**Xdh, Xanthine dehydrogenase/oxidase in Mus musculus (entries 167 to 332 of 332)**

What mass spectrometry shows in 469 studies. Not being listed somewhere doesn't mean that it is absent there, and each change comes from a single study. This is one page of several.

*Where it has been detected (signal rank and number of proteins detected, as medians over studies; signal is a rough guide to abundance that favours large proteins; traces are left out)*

- cerebral cortex; rank 3000 of 6600 (3 studies, 1800 to 4200)
- ovary; rank 3100 of 6900 (2 studies, 1200 to 5100)
- midbrain; rank 2800 of 5100 (1 study)
- CD4+ T cells; rank 3100 of 6600 (6 studies, 1600 to 4400)
- thalamus; rank 3600 of 8800 (1 study)
- T cells; rank 3000 of 5700 (2 studies, 2700 to 3200)
- glomerulus; rank 3400 of 7400 (2 studies, 2100 to 4700)
- lymph node T cells; rank 3400 of 7000 (1 study)
- liver-recruited macrophages; rank 2800 of 4600 (1 study)
- intestinal organoids; rank 3000 of 5300 (2 studies, 2900 to 3200)
- astrocytes; rank 3400 of 6200 (1 study)
- CLU177 cells; rank 2800 of 4100 (1 study)
- prefrontal cortex; rank 3500 of 6200 (1 study)
- striatum; rank 3800 of 6500 (2 studies, 2900 to 4600)
- testis; rank 4000 of 7200 (5 studies, 1800 to 4900)
- MEF cells; rank 3400 of 5100 (1 study)
- cerebellum; rank 4000 of 6600 (3 studies, 3900 to 4300)
- hippocampus; rank 4300 of 7300 (3 studies, 2400 to 4800)
- dorsal root ganglion; rank 4800 of 8800 (2 studies, 4100 to 5400)
- kidney tubules; rank 4200 of 6600 (1 study)
- brain; rank 4300 of 6900 (15 studies, middle half 3400 to 4700)
- Hepa 1-6 cells; rank 4800 of 7800 (1 study)
- hepatoma cells; rank 6000 of 8600 (1 study)

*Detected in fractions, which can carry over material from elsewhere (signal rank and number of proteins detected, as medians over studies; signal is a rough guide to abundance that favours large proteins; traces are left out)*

- gonadal white adipocytes, culture medium; rank 61 of 6900 (1 study)
- bone marrow neutrophils, neutrophil extracellular traps; rank 150 of 4600 (1 study)
- liver, post-nuclear supernatant; rank 160 of 3800 (1 study)
- small intestine, extracellular vesicles; rank 100 of 900 (1 study)
- MC3T3-E1 cells, matrix vesicles; rank 140 of 1600 (1 study)
- bone marrow neutrophils, neutrophil extracellular traps (Mus musculus with SFTS virus); rank 230 of 4200 (1 study)
- MH-S cells, extracellular vesicles; rank 280 of 4300 (1 study)
- bone marrow, cytoplasm; rank 370 of 7300 (1 study)
- liver, cytoplasm; rank 390 of 6600 (1 study)
- 9091 pancreatic cancer cells, culture medium; rank 290 of 2700 (1 study)
- bone marrow-derived macrophages, culture medium; rank 220 of 1200 (1 study)
- lung, soluble fraction; rank 290 of 1900 (1 study)
- lung, insoluble fraction; rank 320 of 2000 (1 study)
- lung, integral membranes; rank 340 of 2200 (1 study)
- hepatic stellate cells, cytosol; rank 460 of 3100 (1 study)
- heart left ventricle, soluble fraction; rank 530 of 3800 (1 study)
- heart, membranes; rank 550 of 3800 (2 studies, 450 to 660)
- brain microvessels, microvascular fragments; rank 910 of 9100 (1 study)
- placenta, extracellular vesicles; rank 340 of 1200 (1 study)
- lung, extracellular vesicles; rank 520 of 2600 (1 study)
- skeletal muscle, cytosol; rank 400 of 1500 (1 study)
- primary hepatocytes, culture medium; rank 640 of 2900 (1 study)
- brown adipose tissue, mitochondria; rank 810 of 4300 (1 study)
- lung, nuclear extract; rank 1100 of 7400 (1 study)
- gastrocnemius muscle, soluble fraction; rank 960 of 4300 (1 study)
- liver, membranes; rank 870 of 3500 (1 study)
- bone marrow, membranes; rank 1400 of 8500 (1 study)
- cerebral cortex, cytosol; rank 1800 of 8200 (1 study)
- liver, nuclear extract; rank 1700 of 6500 (1 study)

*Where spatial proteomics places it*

- cytoplasm; liver

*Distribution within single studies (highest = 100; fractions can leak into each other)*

- glomerular endothelial cells 100, mesangial cells 3
- liver 100, kidney 22, brain 13
- intestinal villus 100, intestinal smooth muscle 71, intestinal crypt (Paneth cell-enriched) 7
- tendon 100, muscle-tendon junction 40, skeletal muscle 32
- BV-2 cells 100, cultured microglia 66, microglia 2
- liver 100, kidney 21, brain 12
- gonadal adipose tissue 100, subcutaneous white adipose tissue 95, lung 69, heart 42, down to brain 4
- paw skin 100, sciatic nerve 60, dorsal root ganglion 14, dorsal spinal cord 7
- fractions of 4T1 cells: small extracellular vesicles 100, large extracellular vesicles 51, 2800 g pellet 45, blebbisomes 31, down to motile vesicles 29

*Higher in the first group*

- 3T3-L1 adipocytes differentiated in culture | Lactobacillus reuteri lysate vs untreated, day 8 of differentiation | 2.2× (n=4)
- secreted proteins in concentrated culture supernatant of mouse 9091 pancreatic cancer cells | trametinib plus nintedanib (3 days) vs untreated | 1.6× (n=3)
- secreted proteins in concentrated culture supernatant of mouse 9091 pancreatic cancer cells | trametinib plus nintedanib (7 days) vs untreated | 1.6× (n=3)
- splenic follicular B cells from mice, sorted and activated in culture with anti-IgM and IL-4 for 24 h | Myc knockout vs control | 2.4× (n=3)
- aorta arch of adult male Ldlr-/- mice | high-fat diet vs normal chow diet | 1.6× (n=5)
- aorta of Ldlr-deficient mice | high-fat diet vs regular chow diet, 6 months | 3.5× (n=4)
- biceps femoris muscle of young mice | voluntary wheel running vs sedentary, male mice at ZT16 | 1.5× (n=3)
- biceps femoris muscle of young mice | voluntary wheel running vs sedentary, female mice at ZT4 | 1.6× (n=3)
- blood plasma of haptoglobin-knockout mice | 5 days after Trypanosoma brucei brucei infection vs before infection, in haptoglobin-knockout mice | 1.8× (n=4)
- blood plasma of haptoglobin-knockout mice | 12 days after Trypanosoma brucei brucei infection vs before infection, in haptoglobin-knockout mice | 2.6× (n=3)
- bronchoalveolar lavage fluid of mice | LPS (48 h) vs unchallenged, wild type mice | 2.7×
- bronchoalveolar lavage fluid of mice | LPS (48 h) vs unchallenged, mannose receptor knockout mice | 2.9×
- CD8 T cells sorted from lymph nodes of P14 TCR-transgenic mice after in vitro peptide stimulation | PD184352 (2 uM) vs no inhibitor, both GP33-stimulated for 24 h | 4× (n=3)
- mouse CD8 T cells activated and expanded in culture for 8 days | Dot1l knockout vs wild type | 1.5× (n=4)
- mouse CD8 T cells activated and expanded in culture for 8 days | SGC-0946 vs DMSO | 1.6× (n=4)
- FFPE colon tissue of mice | DSS colitis vs untreated | 2.2× (n=3)
- decellularized extracellular matrix of colon from mice | DSS colitis day 10 vs healthy | 2.4× (n=5)
- isolated colonic epithelial cells of mice | Citrobacter rodentium infection (14 days) vs uninfected, in epithelial Dhps-deleted mice | 15× (n=3)
- isolated colonic epithelial cells of mice | epithelial Dhps deletion vs floxed control, both infected with Citrobacter rodentium | 4.3× (n=3)
- EpCAM+ colonic epithelial cells sorted from distal colon of C57BL/6 mice | wild-type C. rodentium-attached cells (6 dpi) vs uninfected | 1.5× (n=3)
- distal colon of mice | treated vs untreated | 2.1× (n=8)
- mouse EPP2 pancreatic cancer cells with doxycycline-induced Cas9 | Elp3 knockout vs control, both DMSO | 3.9× (n=5)
- mouse EPP2 pancreatic cancer cells with doxycycline-induced Cas9 | Ctu1 knockout vs control, both with 50 nM rapamycin | 3.5× (n=5)
- mouse EPP2 pancreatic cancer cells with doxycycline-induced Cas9 | Elp3 knockout vs control, both with 50 nM rapamycin | 4.7× (n=5)
- mouse EPP2 pancreatic cancer cells with doxycycline-induced Cas9 | 50 nM rapamycin (40 h) vs DMSO in Ctu1 knockout cells | 1.9× (n=5)
- forepaws of mice | RDEB vs wild type, 3-4 weeks old | 3× (n=3)
- gastrocnemius muscle of adult male mice | COX10 knockout vs wild type | 1.8× (n=3)
- neutrophils differentiated from mouse Hoxb8 cells for 4 days vs mouse Hoxb8 cell-derived progenitors, before differentiation | day 4 neutrophils vs day 0 progenitors, control cells | 30× (n=3)
- intestinal epithelial cells isolated from the colon of mice | wild-type Citrobacter rodentium infection vs uninfected | 1.6× (n=2)
- mini-gut organoids grown from mouse Lgr5+ intestinal stem cells in Matrigel | differentiated enterocyte-like state (Wnt inhibition with IWP-2) vs crypt-like state (Wnt stimulation with CHIR99021) | 24× (n=3)
- mini-gut organoids grown in Matrigel from mouse Lgr5+ intestinal stem cells | differentiated (Wnt inhibition, IWP-2) vs crypt-like (Wnt stimulation, CHIR99021) | 24× (n=3)
- kidney of adult mice | unilateral ureteral obstruction vs sham operation | 21× (n=5)
- kidney of C57BL/6J mice | 4 weeks vs 1 week of age | 9.7× (n=10)
- kidney of adult male C57BL/6 mice | sepsis-associated acute kidney injury vs sepsis without kidney injury, both 24 h after LPS | 1.6× (n=6)
- kidney of male mice | ischemia-reperfusion injury vs sham, both on control diet | 1.8× (n=3)
- Lgr5-high intestinal stem cells sorted from small intestinal crypts of old mice | dietary restriction vs ad libitum feeding | 2.6× (n=4)
- livers of 5-week-old HyD-LIR flox/flox mice | hepatocyte-specific HyD-LIR-Venus expression (Alb-Cre) vs HyD-LIR flox/flox control without Cre | 1.4×
- liver of mice | HPRT1 DsiRNA lipid nanoparticles vs no lipid nanoparticles, wild type | 1.8× (n=3)
- liver of mice | HPRT1 DsiRNA lipid nanoparticles vs no lipid nanoparticles, LDLR knockout | 1.6× (n=3)
- liver of C57BL/6J mice | 4 weeks vs 1 week of age | 5.2× (n=10)
- cytoplasmic fraction of livers from 3-month-old C57BL/6 mice | hepatocyte-specific Atg7 knockout vs control | 2.1×
- cytoplasmic fraction of livers from 3-month-old C57BL/6 mice | hepatocyte Atg7 knockout with p62 S351A vs control | 1.7×
- cytoplasmic fraction of livers from 3-month-old C57BL/6 mice | hepatocyte Atg7 knockout with p62 T352A vs control | 1.6×
- mouse macrophages in culture | Neisseria OMVs (50 µg/mL, 24 h) vs PBS | 1.5× (n=3)
- CD11b-positive microglia isolated from cerebrum of mice | APP NL-G-F knock-in vs wild type, 12 months old | 1.8× (n=3)
- acutely isolated (CD11b MACS) microglia from mice | Cln3Δex7/8 homozygous vs control, at 12 months of age | 1.7× (n=4)
- FACS-sorted muscle stem cells (satellite cells) from hindlimb muscle of mice | old vs young | 3.4× (n=8)
- mouse NIH/3T3 fibroblasts | cycloheximide vs control | 1.7× (n=4)
- pancreas of mice | cerulein-induced acute pancreatitis vs sham | 1.6× (n=6)
- proximal colon of mice | treated vs untreated | 2.3× (n=8)
- RAW264.7-Dox-Cas9 mouse macrophage cells with Cas9 induced by doxycycline | Psmb7 knockout vs ROSA control knockout, untreated | 2× (n=3)
- RAW264.7-Dox-Cas9 mouse macrophage cells with Cas9 induced by doxycycline | Psmb7 knockout vs ROSA control knockout, both stimulated with LPS | 2.3× (n=3)
- back skin of adult mice | imiquimod with vehicle gel vs vehicle gel only | 2.1× (n=6)
- spleen of C57BL/6J mice | 4 weeks vs 1 week of age | 3.6× (n=10)
- superior mesenteric artery of 14-week-old mice | smooth muscle-specific LRP1 knockout vs wild type | quantified only in LRP1 knockout (n=4)
- testis of 11-month-old male mice | human aromatase overexpression (AROM+) vs wild type | 23× (n=3)

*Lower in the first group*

- conditioned medium of lethally irradiated mouse 3T3-J2 fibroblast feeder cells | low-quality vs standard-quality feeder layer, medium at 6 h | 7.6× (n=3)
- conditioned medium of lethally irradiated mouse 3T3-J2 fibroblast feeder cells | low-quality vs standard-quality feeder layer, medium at 16 h | 9.4× (n=3)
- bone marrow-derived macrophages from C57BL/6 mice differentiated in culture with M-CSF | PGN4.9 nanoadjuvant vs no nanoadjuvant, in IL-4-polarised macrophages | 1.7× (n=3)
- mouse C2C12 myoblast cells | Psme3 siRNA vs control luciferase siRNA | 1.5× (n=2)
- C2C12 mouse myoblast cells | Zbed6 knockout vs wild type | 1.7×
- C2C12 mouse myoblast cell lysates | Igf2 GGCT motif deletion vs wild type | 3.1×
- mouse C3H10T1/2 cells | Acly shRNA knockdown vs control | 1.7× (n=3)
- primary CD4+ T cells from mice transduced with an empty vector | CD3/CD28 activation for 24 h vs non-stimulated, empty vector | 1.5× (n=4)
- CD8+ T cells from mouse spleen expanded ex vivo | CpG ODN 1668 vs vehicle control | 2.1× (n=5)
- CD8+ T cells from wild-type mice | CD3/CD28 stimulation for 48 h vs not stimulated, Foxk1 knockout | 2.8× (n=4)
- decellularized extracellular matrix of colon from mice | DSS colitis day 80 vs healthy | 1.5× (n=5)
- EpCAM+ colonic epithelial cells sorted from distal colon of C57BL/6 mice | C. rodentium-attached vs non-attached cells, CRM12 infection at 6 dpi | 1.4× (n=3)
- duodenum of adult MCPT5Cre x ST2f/f mast cell ST2 conditional knockout mice | Hpb infection (day 14) vs naive, in mast cell ST2 cKO mice | 1.8× (n=4)
- immortalized adult-derived mouse microglial (IMG) cells | LPS (24 h) vs untreated, in Kdm5b knockout cells | 1.6× (n=3)
- immortalised bone marrow-derived macrophages (iBMDM) from mice, control sgRNA | LPS (6 h) vs untreated | 2× (n=4)
- immortalised bone marrow-derived macrophages (iBMDM) from mice, control sgRNA | LPS (12 h) vs untreated | 2× (n=4)
- isolated glomeruli of mice | anti-THSD7A IgG vs control IgG, in wild-type mice | 1.7× (n=7)
- mouse embryonic fibroblast (MEF) cells | osmotic stress (sucrose 450 mosm/L, 24 h) vs control medium, both Bpgm knockdown | 2.8× (n=5)
- mouse prostate cancer MPC3 cells | RNF185 shRNA knockdown vs empty pLKO vector control | 1.9× (n=3)
- mouse NIH-3T3 fibroblasts | valinomycin vs vehicle | 14× (n=3)
- RAW264.7-Dox-Cas9 mouse macrophage cells with Cas9 induced by doxycycline | LPS vs untreated, in ROSA control knockout cells | 2.2× (n=3)
- in vitro polarised CD4+ T cells from spleen and lymph nodes of mice | pathogenic Th2 (TSLP + anti-GITR) vs classical Th2 polarisation, in HDAC1 knockout cells | 2.4× (n=4)

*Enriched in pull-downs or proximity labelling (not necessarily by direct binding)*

- chromatin immunoprecipitates from formaldehyde-crosslinked lung of C57BL/6N mice | BMAL1 pull-down vs IgG control, ZT7 | 2.1× (n=3)
- anti-BMAL1, anti-CLOCK and control IgG chromatin pull-downs from crosslinked nuclear extracts of lung of adult C57BL/6N mice | BMAL1 pull-down vs control IgG | quantified only in Lung BMAL1 (n=4)

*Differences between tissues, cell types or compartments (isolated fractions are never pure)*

- extracellular vesicles from mouse 4T1 breast cancer cells | MoVes vs small EVs | 3.1× lower (n=3)
- Mus musculus bone marrow monocytes | CD11b-high vs CD11b-low precursors, both from control mice | 1.6× higher (n=4)
- Mus musculus | isolated brain endothelial cells vs full brain tissue | 200× higher (n=4)
- Mus musculus | cTECs vs mTECs | 1.6× higher (n=3)
- Mus musculus | dorsal spinal cord vs dorsal root ganglia | 2× lower (n=6)
- laser-capture microdissected regions of mouse small intestine | crypt region (Paneth cell-enriched) vs villi | 14× lower (n=3)
- laser-capture microdissected regions of mouse small intestine | crypt region (Paneth cell-enriched) vs smooth muscle | 9.3× lower (n=3)
- Mus musculus | villi vs crypts, both pair-fed | 1.9× higher (n=7)
- Mus musculus | kidney vs brain | 1.7× higher (n=2)
- Mus musculus nuclear extract | kidney vs liver, ZT4 | 4.6× lower (n=3)
- Mus musculus nuclear extract | kidney vs liver, ZT7 | 5.8× lower (n=3)
- Mus musculus | abscess vs cortex, 4 days post infection | 5.7× higher (n=3)
- Mus musculus | Lgr5-high cells vs Lgr5-low cells | 4.4× lower (n=12)
- hepatocytes sorted by CD73 and E-cadherin from mouse liver | lobule layer 8 vs lobule layer 1 | 1.5× lower (n=5)
- Mus musculus | liver vs brain | 7.7× higher (n=2)
- Mus musculus | liver vs brain | 8× higher (n=2)
- Mus musculus nuclear extract | lung vs liver, ZT7 | 2.2× higher (n=3)
- Mus musculus | mesangial cells vs endothelial cells | 29× lower (n=5)
- Mus musculus | sorted mast cells vs total peritoneal exudate cells | 2.4× lower (n=6)
- Mus musculus | pDC vs cDC2 | 4.5× lower (n=4)
- Mus musculus | podocytes vs endothelial cells | quantified only in endothelial (n=5)
- soleus muscle of mice, dissected into parts | tendon vs central muscle | 3.2× higher (n=4)
- soleus muscle of mice, dissected into parts | tendon vs muscle-tendon junction | 2.2× higher (n=4)